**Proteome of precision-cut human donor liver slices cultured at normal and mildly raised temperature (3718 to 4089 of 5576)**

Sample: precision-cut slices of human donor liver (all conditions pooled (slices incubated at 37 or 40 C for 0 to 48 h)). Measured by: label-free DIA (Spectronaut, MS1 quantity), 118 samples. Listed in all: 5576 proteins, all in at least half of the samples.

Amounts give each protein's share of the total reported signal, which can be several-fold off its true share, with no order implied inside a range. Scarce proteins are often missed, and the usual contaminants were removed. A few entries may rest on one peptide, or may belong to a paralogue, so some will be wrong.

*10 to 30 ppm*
ACMSD (2-amino-3-carboxymuconate-6-semialdehyde decarboxylase); ACOT2 (Acyl-coenzyme A thioesterase 2, mitochondrial); ALG9 (Alpha-1,2-mannosyltransferase ALG9); ANAPC1 (Anaphase-promoting complex subunit 1); ANG (Angiogenin); ANXA9 (Annexin A9); ARFGEF1 (Brefeldin A-inhibited guanine nucleotide-exchange protein 1); ARRDC3 (Arrestin domain-containing protein 3); ASPG (60 kDa lysophospholipase); ATM (Serine-protein kinase ATM); B3GAT3 (Galactosylgalactosylxylosylprotein 3-beta-glucuronosyltransferase 3); BNIP2 (BCL2/adenovirus E1B 19 kDa protein-interacting protein 2); BST1 (ADP-ribosyl cyclase/cyclic ADP-ribose hydrolase 2); BTD (Biotinidase); BTN2A1 (Butyrophilin subfamily 2 member A1); C1QTNF12 (Adipolin); CACNA2D1 (Voltage-dependent calcium channel subunit alpha-2/delta-1); CARM1 (Histone-arginine methyltransferase CARM1).
CCDC172 (Coiled-coil domain-containing protein 172); CCDC6 (Coiled-coil domain-containing protein 6); CCS (Copper chaperone for superoxide dismutase); CD55 (Complement decay-accelerating factor); CDK5 (Cyclin-dependent kinase 5); CEACAM1 (Cell adhesion molecule CEACAM1); CERT1 (Ceramide transfer protein); CETN2 (Centrin-2); CHPT1 (Cholinephosphotransferase 1); CIAPIN1 (Anamorsin); CKB (Creatine kinase B-type); CLCN7 (H(+)/Cl(-) exchange transporter 7); COG4 (Conserved oligomeric Golgi complex subunit 4); COG8 (Conserved oligomeric Golgi complex subunit 8); COL4A3 (Collagen alpha-3(IV) chain); COPZ1 (Coatomer subunit zeta-1); CPSF1 (Cleavage and polyadenylation specificity factor subunit 1); CUL4B (Cullin-4B).
CUL5 (Cullin-5); CYP7B1 (Cytochrome P450 7B1); DCTN2 (Dynactin subunit 2); DCTN5 (Dynactin subunit 5); DDX20 (Probable ATP-dependent RNA helicase DDX20); DDX23 (Probable ATP-dependent RNA helicase DDX23); DDX24 (ATP-dependent RNA helicase DDX24); DDX27 (Probable ATP-dependent RNA helicase DDX27); DDX39A (ATP-dependent RNA helicase DDX39A); DENND4A (C-myc promoter-binding protein); DHX29 (ATP-dependent RNA helicase DHX29); DIAPH2 (Protein diaphanous homolog 2); DNM1 (Dynamin-1); DOCK4 (Dedicator of cytokinesis protein 4); ELP2 (Elongator complex protein 2); EMG1 (Ribosomal RNA small subunit methyltransferase NEP1); ENY2 (Transcription and mRNA export factor ENY2); EPB41L3 (Band 4.1-like protein 3).
ERBIN (Erbin); ESPL1 (Separin); EXOC2 (Exocyst complex component 2); EXOC3 (Exocyst complex component 3); EXOC4 (Exocyst complex component 4); EXOC8 (Exocyst complex component 8); F5 (Coagulation factor V); FAM234A (Protein FAM234A); FEZF2 (Fez family zinc finger protein 2); FITM1 (Fat storage-inducing transmembrane protein 1); FMNL1 (Formin-like protein 1); FMR1 (Fragile X messenger ribonucleoprotein 1); FOLH1 (Glutamate carboxypeptidase 2); FXR2 (RNA-binding protein FXR2); GABARAPL2 (Gamma-aminobutyric acid receptor-associated protein-like 2); GALNT4 (Polypeptide N-acetylgalactosaminyltransferase 4); GBA2 (Non-lysosomal glucosylceramidase); GDF2 (Growth/differentiation factor 2).
GLRX3 (Glutaredoxin-3); GNAQ (Guanine nucleotide-binding protein G(q) subunit alpha); GYS1 (Glycogen [starch] synthase, muscle); HCK (Tyrosine-protein kinase HCK); HERC2 (E3 ubiquitin-protein ligase HERC2); HMCN1 (Hemicentin-1); HSD17B14 (L-fucose dehydrogenase); HSPA4L (Heat shock 70 kDa protein 4L); IAH1 (Isoamyl acetate-hydrolyzing esterase 1 homolog); IFIT2 (Interferon-induced protein with tetratricopeptide repeats 2); IFIT3 (Interferon-induced protein with tetratricopeptide repeats 3); IGFBP7 (Insulin-like growth factor-binding protein 7); IKBIP (Inhibitor of nuclear factor kappa-B kinase-interacting protein); IL16 (Pro-interleukin-16); INTS5 (Integrator complex subunit 5); IRGQ (Immunity-related GTPase family Q protein); ITGA9 (Integrin alpha-9); ITPA (Inosine triphosphate pyrophosphatase).
IVL (Involucrin); JAK1 (Tyrosine-protein kinase JAK1); KDELR3 (ER lumen protein-retaining receptor 3); LAMB1 (Laminin subunit beta-1); LDLR (Low-density lipoprotein receptor); LONP2 (Lon protease homolog 2, peroxisomal); LYRM2 (LYR motif-containing protein 2); MACROH2A2 (Core histone macro-H2A.2); MAPK8 (Mitogen-activated protein kinase 8); METAP2 (Methionine aminopeptidase 2); MFSD3 (Major facilitator superfamily domain-containing protein 3); MIOS (GATOR2 complex protein MIOS); MMRN2 (Multimerin-2); MOCS1 (Molybdenum cofactor biosynthesis protein 1); MPP1 (55 kDa erythrocyte membrane protein); MRPL17 (Large ribosomal subunit protein bL17m); MRPL30 (Large ribosomal subunit protein uL30m); MRPL43 (Large ribosomal subunit protein mL43).
MRPS18A (Large ribosomal subunit protein mL66); MRPS2 (Small ribosomal subunit protein uS2m); MRPS21 (Small ribosomal subunit protein bS21m); MYD88 (Myeloid differentiation primary response protein MyD88); MYO1F (Unconventional myosin-If); NCK1 (SH2/SH3 adapter protein NCK1); NDUFAF6 (NADH dehydrogenase (ubiquinone) complex I, assembly factor 6); NECAP1 (Adaptin ear-binding coat-associated protein 1); NES (Nestin); NEXN (Nexilin); NFKB2 (Nuclear factor NF-kappa-B p100 subunit); NHERF2 (Na(+)/H(+) exchange regulatory cofactor NHE-RF2); NMES1 (Normal mucosa of esophagus-specific gene 1 protein); NOP10 (H/ACA ribonucleoprotein complex subunit 3); NSUN2 (RNA cytosine C(5)-methyltransferase NSUN2); NUDT2 (Bis(5'-nucleosyl)-tetraphosphatase [asymmetrical]); NUDT4B/NUDT4 (Diphosphoinositol polyphosphate phosphohydrolase NUDT4B); NUP205 (Nuclear pore complex protein Nup205).
NUP214 (Nuclear pore complex protein Nup214); NUP35 (Nucleoporin NUP35); OGN (Mimecan); OR8I2 (Olfactory receptor 8I2); OSTF1 (Osteoclast-stimulating factor 1); OTULIN (Ubiquitin thioesterase otulin); P4HA2 (Prolyl 4-hydroxylase subunit alpha-2); PALLD (Palladin); PAPSS1 (Bifunctional 3'-phosphoadenosine 5'-phosphosulfate synthase 1); PCNP (PEST proteolytic signal-containing nuclear protein); PDE2A (cGMP-dependent 3',5'-cyclic phosphodiesterase); PDK3 ([Pyruvate dehydrogenase (acetyl-transferring)] kinase isozyme 3, mitochondrial); PELP1 (Proline-, glutamic acid- and leucine-rich protein 1); PES1 (Pescadillo homolog); PEX1 (Peroxisomal ATPase PEX1); PGLYRP2 (N-acetylmuramoyl-L-alanine amidase); PHPT1 (14 kDa phosphohistidine phosphatase); PKP4 (Plakophilin-4).
PLCG2 (1-phosphatidylinositol 4,5-bisphosphate phosphodiesterase gamma-2); PLPP1 (Phospholipid phosphatase 1); POGLUT2 (Protein O-glucosyltransferase 2); POLR2A (DNA-directed RNA polymerase II subunit RPB1); POLR2H (DNA-directed RNA polymerases I, II, and III subunit RPABC3); POSTN (Periostin); PPIH (Peptidyl-prolyl cis-trans isomerase H); PPIP5K2 (Inositol hexakisphosphate and diphosphoinositol-pentakisphosphate kinase 2); PPP1R8 (Nuclear inhibitor of protein phosphatase 1); PRKAG2 (5'-AMP-activated protein kinase subunit gamma-2); PROX1 (Prospero homeobox protein 1); PRXL2B (Prostamide/prostaglandin F synthase); PSEN2 (Presenilin-2); QTRT1 (Queuine tRNA-ribosyltransferase catalytic subunit 1); QTRT2 (Queuine tRNA-ribosyltransferase accessory subunit 2); RAB2B (Ras-related protein Rab-2B); RABAC1 (Prenylated Rab acceptor protein 1); RABGAP1 (Rab GTPase-activating protein 1).
RAD21 (Double-strand-break repair protein rad21 homolog); RCC2 (Protein RCC2); REPS1 (RalBP1-associated Eps domain-containing protein 1); RHBDD1 (Rhomboid-related protein 4); RHOB (Rho-related GTP-binding protein RhoB); RNF114 (E3 ubiquitin-protein ligase RNF114); ROCK1 (Rho-associated protein kinase 1); RUFY1 (RUN and FYVE domain-containing protein 1); SARAF (Store-operated calcium entry-associated regulatory factor); SART1 (U4/U6.U5 tri-snRNP-associated protein 1); SEC61G (Protein transport protein Sec61 subunit gamma); SERPINA6 (Corticosteroid-binding globulin); SFT2D2 (Vesicle transport protein SFT2B); SGK2 (Serine/threonine-protein kinase Sgk2); SIDT2 (SID1 transmembrane family member 2); SIGLEC1 (Sialoadhesin); SIPA1 (Signal-induced proliferation-associated protein 1); SIRT2 (NAD-dependent protein deacetylase sirtuin-2).
SLC2A9 (Solute carrier family 2, facilitated glucose transporter member 9); SLC35E1 (Solute carrier family 35 member E1); SLC39A7 (Zinc transporter SLC39A7); SLC9A7 (Sodium/hydrogen exchanger 7); SMARCA2 (SWI/SNF-related matrix-associated actin-dependent regulator of chromatin subfamily A member 2); SPATA20 (Spermatogenesis-associated protein 20); SPTLC2 (Serine palmitoyltransferase 2); STUB1 (E3 ubiquitin-protein ligase CHIP); SUMF1 (Formylglycine-generating enzyme); SUMO1 (Small ubiquitin-related modifier 1); SUPT16H (FACT complex subunit SPT16); TBC1D23 (TBC1 domain family member 23); TCERG1 (Transcription elongation regulator 1); TDRKH (Tudor and KH domain-containing protein); TEX10 (Testis-expressed protein 10); THUMPD3 (tRNA (guanine(6)-N(2))-methyltransferase THUMP3); TMEM45B (Transmembrane protein 45B); TMEM68 (DGAT1/2-independent enzyme synthesizing storage lipids).
TMEM9B (Transmembrane protein 9B); TOR4A (Torsin-4A); TRAPPC11 (Trafficking protein particle complex subunit 11); TRAPPC4 (Trafficking protein particle complex subunit 4); TRNT1 (CCA tRNA nucleotidyltransferase 1, mitochondrial); TTC19 (Tetratricopeptide repeat protein 19, mitochondrial); TTC9C (Tetratricopeptide repeat protein 9C); TXNDC11 (Thioredoxin domain-containing protein 11); U2SURP (U2 snRNP-associated SURP motif-containing protein); UBE3A (Ubiquitin-protein ligase E3A); UBQLN2 (Ubiquilin-2); UBTF (Nucleolar transcription factor 1); UNC93B1 (Protein unc-93 homolog B1); USP4 (Ubiquitin carboxyl-terminal hydrolase 4); UTP15 (U3 small nucleolar RNA-associated protein 15 homolog); VARS2 (Valine--tRNA ligase, mitochondrial); VPS18 (Vacuolar protein sorting-associated protein 18 homolog); VPS4A (Vacuolar protein sorting-associated protein 4A).
VPS51 (Vacuolar protein sorting-associated protein 51 homolog); XPOT (Exportin-T).

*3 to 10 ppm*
ABCD1 (ATP-binding cassette sub-family D member 1); ABCD4 (Lysosomal cobalamin transporter ABCD4); ABCF3 (ATP-binding cassette sub-family F member 3); ACSS1 (Acetyl-coenzyme A synthetase 2-like, mitochondrial); AFG1L (AFG1-like ATPase); AKTIP (AKT-interacting protein); ALMS1 (Centrosome-associated protein ALMS1); ANXA13 (Annexin A13).
APOA4 (Apolipoprotein A-IV); APOL6 (Apolipoprotein L6); APPL2 (DCC-interacting protein 13-beta); ARHGEF12 (Rho guanine nucleotide exchange factor 12); ARVCF (Splicing regulator ARVCF); ATG9A (Autophagy-related protein 9A); ATP2C1 (Calcium-transporting ATPase type 2C member 1); BAX (Apoptosis regulator BAX).
CAPN7 (Calpain-7); CARD11 (Caspase recruitment domain-containing protein 11); CCDC141 (Coiled-coil domain-containing protein 141); CHAMP1 (Chromosome alignment-maintaining phosphoprotein 1); CHCHD2 (Coiled-coil-helix-coiled-coil-helix domain-containing protein 2); CLTA (Clathrin light chain A); CMA1 (Chymase); CNOT7 (CCR4-NOT transcription complex subunit 7).
COA1 (Cytochrome c oxidase assembly factor 1 homolog); COG1 (Conserved oligomeric Golgi complex subunit 1); CRNKL1 (Crooked neck-like protein 1); CXorf38 (Uncharacterized protein CXorf38); CYP3A7 (Cytochrome P450 3A7); DBR1 (Lariat debranching enzyme); DDX47 (Probable ATP-dependent RNA helicase DDX47); DHX30 (ATP-dependent RNA helicase DHX30).
DNAJB9 (DnaJ homolog subfamily B member 9); DNASE1L3 (Deoxyribonuclease gamma); DTNA (Dystrobrevin alpha); EIF2D (Eukaryotic translation initiation factor 2D); EMC4 (ER membrane protein complex subunit 4); ENC1 (Ectoderm-neural cortex protein 1); ENG (Endoglin); EPS8 (Epidermal growth factor receptor kinase substrate 8).
ERO1B (ERO1-like protein beta); ESAM (Endothelial cell-selective adhesion molecule); ETNPPL (Ethanolamine-phosphate phospho-lyase); EXOSC3 (Exosome complex component RRP40); FAM20B (Glycosaminoglycan xylosylkinase); FARP2 (FERM, ARHGEF and pleckstrin domain-containing protein 2); FARS2 (Phenylalanine--tRNA ligase, mitochondrial); GOLGA3 (Golgin subfamily A member 3).
GPAT3 (Glycerol-3-phosphate acyltransferase 3); GRB14 (Growth factor receptor-bound protein 14); GSTA4 (Glutathione S-transferase A4); GTF2B (Transcription initiation factor IIB); H3C15 (Histone H3.2); HECTD3 (E3 ubiquitin-protein ligase HECTD3); HIKESHI (Protein Hikeshi); HNF4A (Hepatocyte nuclear factor 4-alpha).
HTATSF1 (17S U2 SnRNP complex component HTATSF1); IMP3 (U3 small nucleolar ribonucleoprotein protein IMP3); ISCA1 (Iron-sulfur cluster assembly 1 homolog, mitochondrial); ITGA2 (Integrin alpha-2); ITGB5 (Integrin beta-5); ITSN2 (Intersectin-2); KCNAB2 (Voltage-gated potassium channel subunit beta-2); KIFBP (KIF-binding protein).
LARGE1 (Xylosyl- and glucuronyltransferase LARGE1); LHFPL2 (LHFPL tetraspan subfamily member 2 protein); LIN7A (Protein lin-7 homolog A); MAD1L1 (Mitotic spindle assembly checkpoint protein MAD1); MCOLN1 (Mucolipin-1); MED1 (Mediator of RNA polymerase II transcription subunit 1); MELTF (Melanotransferrin); MINDY1 (Ubiquitin carboxyl-terminal hydrolase MINDY-1).
MRPL16 (Large ribosomal subunit protein uL16m); MRPS15 (Small ribosomal subunit protein uS15m); MTFP1 (Mitochondrial fission process protein 1); NCBP2AS2 (Protein NCBP2AS2); NMT2 (Glycylpeptide N-tetradecanoyltransferase 2); NSA2 (Ribosome biogenesis protein NSA2 homolog); NUDCD1 (NudC domain-containing protein 1); NUP160 (Nuclear pore complex protein Nup160).
NUP88 (Nuclear pore complex protein Nup88); NXF1 (Nuclear RNA export factor 1); OARD1 (ADP-ribose glycohydrolase OARD1); OAS3 (2'-5'-oligoadenylate synthase 3); PAAF1 (Proteasomal ATPase-associated factor 1); PARS2 (Probable proline--tRNA ligase, mitochondrial); PDLIM2 (PDZ and LIM domain protein 2); PDPR (Pyruvate dehydrogenase phosphatase regulatory subunit, mitochondrial).
PGK2 (Phosphoglycerate kinase 2); PHYKPL (5-phosphohydroxy-L-lysine phospho-lyase); PLXNB1 (Plexin-B1); PNO1 (RNA-binding protein PNO1); POFUT2 (GDP-fucose protein O-fucosyltransferase 2); POLR1G (DNA-directed RNA polymerase I subunit RPA34); PPAT (Amidophosphoribosyltransferase); PPIC (Peptidyl-prolyl cis-trans isomerase C).
PPIL4 (Peptidyl-prolyl cis-trans isomerase-like 4); PPM1G (Protein phosphatase 1G); PROCR (Endothelial protein C receptor); PSIP1 (PC4 and SFRS1-interacting protein); PSMD9 (26S proteasome non-ATPase regulatory subunit 9); PTRHD1 (Putative peptidyl-tRNA hydrolase PTRHD1); PURB (Transcriptional regulator protein Pur-beta); QSOX2 (Sulfhydryl oxidase 2).
RAB3GAP1 (Rab3 GTPase-activating protein catalytic subunit); RBM4B (RNA-binding protein 4B); RNF20 (E3 ubiquitin-protein ligase BRE1A); RXRA (Retinoic acid receptor RXR-alpha); SCYL2 (SCY1-like protein 2); SCYL3 (Protein-associating with the carboxyl-terminal domain of ezrin); SDC1 (Syndecan-1); SELENOS (Selenoprotein S).
SIGIRR (Single Ig IL-1-related receptor); SLC16A3 (Monocarboxylate transporter 4); SLC23A1 (Solute carrier family 23 member 1); SLC25A17 (Peroxisomal membrane protein PMP34); SLC25A25 (Mitochondrial adenyl nucleotide antiporter SLC25A25); SLC25A28 (Mitoferrin-2); SLC2A3/SLC2A14 (Solute carrier family 2, facilitated glucose transporter member 3); SLC41A3 (Solute carrier family 41 member 3).
SMDT1 (Essential MCU regulator, mitochondrial); SPART (Spartin); SPATA31E1 (Spermatogenesis-associated protein 31E1); SRI (Sorcin); STAM (Signal transducing adapter molecule 1); STRN (Striatin); SUPV3L1 (ATP-dependent RNA helicase SUPV3L1, mitochondrial); TFB2M (Dimethyladenosine transferase 2, mitochondrial).
THOC2 (THO complex subunit 2); TMEM179B (Transmembrane protein 179B); TMEM208 (Transmembrane protein 208); TMF1 (TATA element modulatory factor); TNKS1BP1 (182 kDa tankyrase-1-binding protein); TRAPPC1 (Trafficking protein particle complex subunit 1); TRMT1L (tRNA (guanine(27)-N(2))-dimethyltransferase); TRMU (Mitochondrial tRNA-specific 2-thiouridylase 1).
TSPAN13 (Tetraspanin-13); TTC39B (Tetratricopeptide repeat protein 39B); TUBB3 (Tubulin beta-3 chain); TUBG1 (Tubulin gamma-1 chain); TYK2 (Non-receptor tyrosine-protein kinase TYK2); UBAP2L (Ubiquitin-associated protein 2-like); UBE2O ((E3-independent) E2 ubiquitin-conjugating enzyme); UNC119B (Protein unc-119 homolog B).
UNC13B (Protein unc-13 homolog B); WASL (Actin nucleation-promoting factor WASL); WDR12 (Ribosome biogenesis protein WDR12); WDR36 (WD repeat-containing protein 36); WDR59 (GATOR2 complex protein WDR59); WDR81 (WD repeat-containing protein 81); XPNPEP2 (Xaa-Pro aminopeptidase 2); YIF1B (Protein YIF1B).
ZC3H18 (Zinc finger CCCH domain-containing protein 18); ZC3HC1 (Zinc finger C3HC-type protein 1).